**Glyoxylate/hydroxypyruvate reductase A HPR2 (HPR2), Arabidopsis thaliana**

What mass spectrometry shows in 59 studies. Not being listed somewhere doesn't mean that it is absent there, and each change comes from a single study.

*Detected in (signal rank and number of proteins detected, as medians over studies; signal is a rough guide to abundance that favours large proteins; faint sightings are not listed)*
* dry seed; rank 220 of 2800 (1 study)
* rosette; rank 710 of 3800 (3 studies, 570 to 1200)
* seed; rank 800 of 4600 (2 studies, 580 to 1000)
* cell suspension culture; rank 940 of 4800 (1 study)
* seedling; rank 1000 of 4200 (18 studies, middle half 870 to 1400)
* embryo; rank 700 of 1900 (1 study)
* shoot; rank 1000 of 4100 (6 studies, 350 to 1500)
* leaf; rank 840 of 2600 (13 studies, middle half 680 to 1100)
* root; rank 1300 of 5700 (6 studies, 440 to 1700)
* whole plant; rank 1200 of 4600 (5 studies, 1100 to 1500)
* cultured cells; rank 1200 of 3500 (3 studies, 960 to 1600)
* leaf epidermis (Arabidopsis thaliana with Fusarium graminearum); rank 1500 of 3600 (1 study)
* leaf epidermis; rank 1600 of 3700 (1 study)
* seedling (Arabidopsis thaliana with Actinacidiphila cocklensis); rank 1400 of 2400 (1 study)
* seedling (Arabidopsis thaliana with Actinacidiphila bryophytorum); rank 1500 of 2400 (1 study)
* mature pollen; rank 2100 of 3700 (1 study)

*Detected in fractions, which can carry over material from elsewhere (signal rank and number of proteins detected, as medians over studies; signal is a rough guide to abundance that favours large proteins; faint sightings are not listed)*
* hypocotyl, cytosol; rank 300 of 2900 (1 study)
* leaf, ammonium sulfate fraction; rank 270 of 1300 (1 study)
* cell suspension culture, soluble fraction; rank 690 of 6000 (1 study)
* seed, polysomes; rank 1100 of 6400 (1 study)
* seed, monosomes; rank 1400 of 6300 (1 study)

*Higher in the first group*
* iron deficiency vs control [rosette leaves of hydroponically grown Arabidopsis thaliana Col-0 plants]: 1.6× (n=4)
* Cvi-0 vs Col-0, imbibed seeds, monosomal fraction [seeds of Arabidopsis thaliana accession Cvi-0 vs seeds of Arabidopsis thaliana accession Col-0]: 2.1× (n=3)
* carbon starvation vs control with carbon, in atg7 knockout [Arabidopsis thaliana plants]: 2.1× (n=4)
* carbon starvation vs control with carbon, in atg8 nine-gene mutant [Arabidopsis thaliana plants]: 1.7× (n=4)

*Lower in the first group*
* 72 h vs 48 h after imbibition [seeds of Arabidopsis thaliana Col-0]: 1.7× (n=3)

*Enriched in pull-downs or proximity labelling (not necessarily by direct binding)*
* CASP1-TurboID vs plasma membrane TurboID (SYP122) [streptavidin pull-downs from roots of Arabidopsis thaliana seedlings fed biotin]: 5.2× (n=3)